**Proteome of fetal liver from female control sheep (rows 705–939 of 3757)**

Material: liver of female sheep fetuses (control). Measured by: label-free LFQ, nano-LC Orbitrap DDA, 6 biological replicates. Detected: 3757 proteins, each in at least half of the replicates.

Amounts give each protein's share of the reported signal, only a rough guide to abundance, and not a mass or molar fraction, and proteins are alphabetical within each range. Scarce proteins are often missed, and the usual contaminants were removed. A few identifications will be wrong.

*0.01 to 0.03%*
APOBEC1 complementation factor (A1CF) from Bos taurus; Vimentin (A4ZYA6) from Ovis aries; Alanyl-tRNA synthetase (AARS) from Ovis aries; Palmitoyl-protein thioesterase ABHD10, mitochondrial (ABHD10) from Bos taurus; Acyl-CoA dehydrogenase, long chain (ACADL) from Ovis aries; Acyl-CoA dehydrogenase, C-2 to C-3 short chain (ACADS) from Ovis aries; Acyl-CoA dehydrogenase, short/branched chain (ACADSB) from Ovis aries; Very long-chain specific acyl-CoA dehydrogenase, mitochondrial (ACADVL) from Bos taurus; Acetyl-CoA acetyltransferase, mitochondrial (ACAT1) from Bos taurus; Acyl-CoA thioesterase 4 (ACOT4) from Ovis aries; Acyl-coenzyme A oxidase (ACOX2) from Ovis aries.
Medium-chain acyl-CoA ligase ACSF2, mitochondrial (ACSF2) from Bos taurus; Actinin alpha 4 (ACTN4) from Ovis aries; Uncharacterized protein (ADH1C) from Ovis aries; Uncharacterized protein (AIMP2) from Ovis aries; Aldehyde dehydrogenase family 16 member A1 (ALDH16A1) from Ovis aries; Aldehyde dehydrogenase 5 family member A1 (ALDH5A1) from Ovis aries; THO complex subunit 4 (ALYREF) from Bos taurus; Acidic leucine-rich nuclear phosphoprotein 32 family member A (ANP32A) from Bos taurus; AP-2 complex subunit alpha-2 (AP2A2) from Bos taurus; AP-2 complex subunit mu (AP2M1) from Bos taurus; DNA-(apurinic or apyrimidinic site) lyase (APEX1) from Ovis aries.
Apolipoprotein E (APOE) from Ovis aries; Coatomer subunit delta (ARCN1) from Bos taurus; Rho GDP-dissociation inhibitor 2 (ARHGDIB) from Bos taurus; Actin-related protein 2/3 complex subunit 4 (ARPC4) from Bos taurus; ATP synthase F(0) complex subunit e, mitochondrial (ATP5ME) from Bos taurus; ATP synthase peripheral stalk subunit b, mitochondrial (ATP5PB) from Bos taurus; ATP synthase peripheral stalk subunit F6, mitochondrial (ATP5PF) from Bos taurus; Lipase (B2LSM5) from Ovis aries; BCKDHA protein (BCKDHA) from Bos taurus; 2-oxoisovalerate dehydrogenase subunit beta, mitochondrial (BCKDHB) from Bos taurus; Bleomycin hydrolase (BLMH) from Ovis aries.
Basic leucine zipper and W2 domain-containin protein 1-like protein (BZW1) from Equus caballus; Complement C3 (C3) from Bos taurus; L-caldesmon (CALD1) from Bos taurus; Calpain-2 catalytic subunit (CAPN2) from Bos taurus; 3-oxoacyl-[acyl-carrier-protein] reductase (CBR4) from Bos taurus; Uncharacterized protein (CBX3) from Bos taurus; Carboxylic ester hydrolase (CES2) from Ovis aries; Cytidine monophosphate N-acetylneuraminic acid synthetase (CMAS) from Sus scrofa; Carnosine dipeptidase 2 (CNDP2) from Ovis aries; Canopy 2 homolog (Zebrafish) (CNPY2) from Bos taurus; Collagen type XIV alpha 1 chain (COL14A1) from Ovis aries.
Collagen type VI alpha 1 chain (COL6A1) from Ovis aries; Collagen beta(1-O)galactosyltransferase 1 (COLGALT1) from Ovis aries; Coatomer subunit epsilon (COPE) from Bos taurus; COP9 signalosome complex subunit 4 (COPS4) from Bos taurus; Cytochrome c oxidase subunit 6B1 (COX6B1) from Bos taurus; Serine/threonine-protein phosphatase CPPED1 (CPPED1) from Bos taurus; Citrate synthase (CS) from Ovis aries; Cytochrome c (CYCS) from Ovis aries; Cytochrome P450 family 51 subfamily A member 1 (CYP51A1) from Ovis aries; Aspartyl-tRNA synthetase (DARS) from Ovis aries; DEAD (Asp-Glu-Ala-Asp) box helicase 1 (DDX1) from Sus scrofa.
Uncharacterized protein (DDX3X) from Bos taurus; Dihydrolipoyllysine-residue acetyltransferase component of pyruvate dehydrogenase complex (DLAT) from Bos taurus; Dihydrolipoyllysine-residue succinyltransferase component of 2-oxoglutarate dehydrogenase complex, mitochondrial (DLST) from Bos taurus; Dual specificity protein phosphatase (DUSP9) from Bos taurus; Enoyl-CoA hydratase domain-containing protein 2, mitochondrial (ECHDC2) from Bos taurus; Enoyl-CoA delta isomerase 1 (ECI1) from Ovis aries; Elongation factor 1-delta (EEF1D) from Ovis aries; Eukaryotic translation initiation factor 1 (EIF1) from Bos taurus; Eukaryotic translation initiation factor 2 subunit 1 (EIF2S1) from Bos taurus; Eukaryotic translation initiation factor 3 subunit B (EIF3B) from Bos taurus; Eukaryotic translation initiation factor 3 subunit H (EIF3H) from Bos taurus.
Eukaryotic translation initiation factor 3 subunit I (EIF3I) from Bos taurus; Eukaryotic translation initiation factor 3 subunit L (EIF3L) from Bos taurus; Elongin-C (ELOC) from Bos taurus; Enhancer of rudimentary homolog (ERH) from Bos taurus; Erlin-2 (ERLIN2) from Bos taurus; Electron transfer flavoprotein-ubiquinone oxidoreductase, mitochondrial (ETFDH) from Bos taurus; Family with sequence similarity 213 member A (FAM213A) from Ovis aries; Fibrillarin (FBL) from Ovis aries; Fibulin-1 (FBLN1) from Equus caballus; Ferrochelatase, mitochondrial (FECH) from Bos taurus; Fermitin family member 2 (FERMT2) from Bos taurus.
Fermitin family homolog 3 (FERMT3) from Bos taurus; Peptidyl-prolyl cis-trans isomerase FKBP11 (FKBP11) from Bos taurus; Peptidyl-prolyl cis-trans isomerase FKBP2 (FKBP2) from Bos taurus; RNA-binding protein FUS (FUS) from Bos taurus; Ras GTPase-activating protein-binding protein 1 (G3BP1) from Bos taurus; Galactokinase 1 (GALK1) from Ovis aries; Trifunctional purine biosynthetic protein adenosine-3 (GART) from Ovis aries; 1,4-alpha-glucan branching enzyme 1 (GBE1) from Ovis aries; 2-amino-3-ketobutyrate coenzyme A ligase, mitochondrial (GCAT) from Bos taurus; GTP cyclohydrolase 1 feedback regulatory protein (GCHFR) from Bos taurus; Glutamate-cysteine ligase catalytic subunit (GCLC) from Ovis aries.
Glycine cleavage system H protein, mitochondrial (GCSH) from Bos taurus; Glycerate kinase (GLYCTK) from Ovis aries; G protein subunit alpha i2 (GNAI2) from Bos taurus; Guanine nucleotide-binding protein G(I)/G(S)/G(T) subunit beta-2 (GNB2) from Bos taurus; Guanine nucleotide binding protein-like 1 (GNL1) from Sus scrofa; Aspartate aminotransferase, mitochondrial (GOT2) from Sus scrofa; Uncharacterized protein (GSTZ1) from Sus scrofa; Glycogen [starch] synthase (GYS2) from Ovis aries; Hydroxyacylglutathione hydrolase (HAGH) from Ovis aries; Hydroxyacid oxidase 1 (HAO1) from Ovis aries; Haloacid dehalogenase like hydrolase domain containing 3 (HDHD3) from Ovis aries.
Histone cluster 1 H1 family member d (HIST1H1D) from Ovis aries; Uncharacterized protein (HNRNPC) from Equus caballus; Hemopexin (HPX) from Ovis aries; Hydroxysteroid 17-beta dehydrogenase 11 (HSD17B11) from Ovis aries; Hydroxypyruvate isomerase (putative) (HYI) from Ovis aries; Aldehyde dehydrogenase 1 family member L1 (I1U3B9) from Ovis aries; Isopentenyl-diphosphate delta isomerase 1 (IDI1) from Ovis aries; Indoleamine 2,3-dioxygenase 2 (IDO2) from Ovis aries; Insulin like growth factor 2 mRNA binding protein 3 (IGF2BP3) from Ovis aries; Cation-independent mannose-6-phosphate receptor (IGF2R) from Bos taurus; IlvB acetolactate synthase like (ILVBL) from Ovis aries.
MICOS complex subunit MIC60 (IMMT) from Ovis aries; Kynureninase (KYNU) from Ovis aries; Lymphocyte cytosolic protein 1 (LCP1) from Ovis aries; Galectin-1 (LGALS1) from Ovis aries; Lectin, mannose binding 1 (LMAN1) from Ovis aries; Cytochrome b-c1 complex subunit 6 (LOC100524873) from Sus scrofa; Uncharacterized protein (LOC101107119) from Ovis aries; Uncharacterized protein (LOC101108949) from Ovis aries; Uricase (LOC101109838) from Ovis aries; UDP-glucuronosyltransferase (LOC101110449) from Ovis aries; Cytochrome b-c1 complex subunit Rieske, mitochondrial (LOC101113001) from Ovis aries.
Uncharacterized protein (LOC101115959) from Ovis aries; Uncharacterized protein (LOC105605606) from Ovis aries; LDL receptor related protein 1 (LRP1) from Ovis aries; Leucine rich pentatricopeptide repeat containing (LRPPRC) from Ovis aries; Acyl-protein thioesterase 1 (LYPLA1) from Bos taurus; Microtubule-actin crosslinking factor 1 (MACF1) from Ovis aries; ADP-ribose glycohydrolase MACROD1 (MACROD1) from Bos taurus; Alpha-mannosidase (MAN2B1) from Ovis aries; Mitogen-activated protein kinase 1 (MAPK1) from Bos taurus; DNA helicase (MCM6) from Equus caballus; Methyltransferase like 7B (METTL7B) from Ovis aries.
Marker of proliferation Ki-67 (MKI67) from Ovis aries; Mov10 RISC complex RNA helicase (MOV10) from Ovis aries; S-methyl-5-thioadenosine phosphorylase (MTAP) from Ovis aries; Diphosphomevalonate decarboxylase (MVD) from Ovis aries; Myosin IB (MYO1B) from Ovis aries; Nascent polypeptide-associated complex subunit alpha (NACA) from Bos taurus; Nicotinate phosphoribosyltransferase (NAPRT) from Bos taurus; NADH dehydrogenase [ubiquinone] 1 alpha subcomplex subunit 10, mitochondrial (NDUFA10) from Ovis aries; NADH:ubiquinone oxidoreductase core subunit S3 (NDUFS3) from Equus caballus; NADH dehydrogenase [ubiquinone] flavoprotein 1, mitochondrial (NDUFV1) from Bos taurus; Nucleoside diphosphate kinase A 1 (NME1-1/NME1-2) from Bos taurus.
Non-POU domain containing octamer binding (NONO) from Sus scrofa; Aminopeptidase (NPEPPS) from Ovis aries; Cytosolic purine 5'-nucleotidase (NT5C2) from Bos taurus; Nuclear mitotic apparatus protein 1 (NUMA1) from Ovis aries; Oxoglutarate dehydrogenase (OGDH) from Ovis aries; Uncharacterized protein (PA2G4) from Ovis aries; Platelet activating factor acetylhydrolase 1b catalytic subunit 2 (PAFAH1B2) from Ovis aries; Pyruvate dehydrogenase E1 component subunit alpha (PDHA1) from Equus caballus; Uncharacterized protein (PDHB) from Ovis aries; Protein disulfide isomerase family A member 5 (PDIA5) from Ovis aries; PDZ domain containing 1 (PDZK1) from Ovis aries.
Paternally-expressed gene 3 protein (PEG3) from Bos taurus; ATP-dependent 6-phosphofructokinase (PFKL) from Ovis aries; 6-phosphogluconolactonase (PGLS) from Bos taurus; Pipecolic acid and sarcosine oxidase (PIPOX) from Ovis aries; Uncharacterized protein (PRPS2) from Sus scrofa; Prosaposin (PSAP) from Ovis aries; Proteasome subunit alpha type-3 (PSMA3) from Bos taurus; Proteasome subunit beta type-3 (PSMB3) from Bos taurus; Proteasome 26S ATPase subunit 1 (PSMC1) from Bos taurus; 26S proteasome regulatory subunit 7 (PSMC2) from Bos taurus; Proteasome 26S subunit, ATPase 3 (PSMC3) from Equus caballus.
26S proteasome regulatory subunit 10B (PSMC6) from Bos taurus; 26S proteasome non-ATPase regulatory subunit 11 (PSMD11) from Bos taurus; 26S proteasome non-ATPase regulatory subunit 12 (PSMD12) from Bos taurus; Proteasome 26S subunit, non-ATPase 13 (PSMD13) from Ovis aries; Proteasome (Prosome, macropain) 26S subunit, non-ATPase, 14 (PSMD14) from Bos taurus; 26S proteasome non-ATPase regulatory subunit 3 (PSMD3) from Bos taurus; Proteasome activator subunit 2 (PSME2) from Ovis aries; Uncharacterized protein (PTGR2) from Ovis aries; Vitronectin (Q3LRQ1) from Capra hircus; Glutaminyl-tRNA synthetase (QARS) from Ovis aries; Ras-related protein Rab-1A (RAB1A) from Sus scrofa.
Ras-related protein Rap-1A (RAP1A) from Bos taurus; RB binding protein 9, serine hydrolase (RBBP9) from Ovis aries; Reticulocalbin 2 (RCN2) from Ovis aries; Radixin (RDX) from Equus caballus; Ribonuclease/angiogenin inhibitor 1 (RNH1) from Bos taurus; Large ribosomal subunit protein eL19 (RPL19) from Bos taurus; Large ribosomal subunit protein eL32 (RPL32) from Bos taurus; Large ribosomal subunit protein eL36 (RPL36) from Bos taurus; Ribosomal protein S23 (RPS23) from Ovis aries; Ribosomal protein S25 (RPS25) from Equus caballus; Small ribosomal subunit protein eS27-like (RPS27L/RPS27) from Bos taurus.
Ribosome binding protein 1 (RRBP1) from Bos taurus; Protein S100-A10 (S100A10) from Bos taurus; Protein S100 (S100A9) from Ovis aries; Sarcosine dehydrogenase (SARDH) from Bos taurus; Squamous cell carcinoma antigen recognized by T-cells 3 (SART3) from Ovis aries; SEC13 homolog, nuclear pore and COPII coat complex component (SEC13) from Ovis aries; SEC22 homolog B, vesicle trafficking protein (gene/pseudogene) (SEC22B) from Bos taurus; Splicing factor 3b subunit 1 (SF3B1) from Bos taurus; Splicing factor 3b subunit 3 (SF3B3) from Equus caballus; Sideroflexin-1 (SFXN1) from Ovis aries; SH3 domain-binding glutamic acid-rich-like protein 3 (SH3BGRL3) from Bos taurus.
NHP2-like protein 1 (SNU13) from Bos taurus; Sorting nexin (SNX5) from Ovis aries; Lupus La protein homolog (SSB) from Bos taurus; Translocon-associated protein subunit alpha (SSR1) from Bos taurus; Stabilin 2 (STAB2) from Ovis aries; Signal transducer and activator of transcription (STAT3) from Bos taurus; Uncharacterized protein (SYNCRIP) from Sus scrofa; TRPM8 channel associated factor 1 (TCAF1) from Bos taurus; Uncharacterized protein (TFG) from Bos taurus; Thrombospondin 1 (THBS1) from Ovis aries; Thimet oligopeptidase (THOP1) from Bos taurus.
Triokinase and FMN cyclase (TKFC) from Ovis aries; Uncharacterized protein (TMED2) from Sus scrofa; Transmembrane p24 trafficking protein 7 (TMED7) from Equus caballus; Tropomyosin 2 (TPM2) from Equus caballus; Tropomyosin alpha-4 chain (TPM4) from Sus scrofa; Translationally-controlled tumor protein (TPT1) from Bos taurus; TNF receptor associated protein 1 (TRAP1) from Ovis aries; Ubiquitin-like modifier-activating enzyme 1 (UBA1) from Bos taurus; Ubiquitin-conjugating enzyme E2 L3 (UBE2L3) from Bos taurus; Ubiquitin-conjugating enzyme E2 N (UBE2N) from Bos taurus; UDP-glucose glycoprotein glucosyltransferase 1 (UGGT1) from Ovis aries.
UDP-glucuronosyltransferase (UGT1A6) from Ovis aries; Ubiquitinyl hydrolase 1 (USP5) from Ovis aries; Vesicle-associated membrane protein-associated protein B (VAPB) from Bos taurus; Non-selective voltage-gated ion channel VDAC3 (VDAC3) from Bos taurus; Uncharacterized protein (W5NX41) from Ovis aries; Uncharacterized protein (W5P0H3) from Ovis aries; Uncharacterized protein (W5P1D6) from Ovis aries; Uncharacterized protein (W5P5T4) from Ovis aries; Uncharacterized protein (W5PH55) from Ovis aries; Uncharacterized protein (W5QB25) from Ovis aries; Xaa-Pro aminopeptidase 1 (XPNPEP1) from Bos taurus.
Exportin 7 (XPO7) from Bos taurus; Xylulokinase (XYLB) from Ovis aries.

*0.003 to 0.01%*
Polyadenylate-binding protein (PABPC4) from Sus scrofa; Solute carrier family 25 member 20 (SLC25A20) from Equus caballus.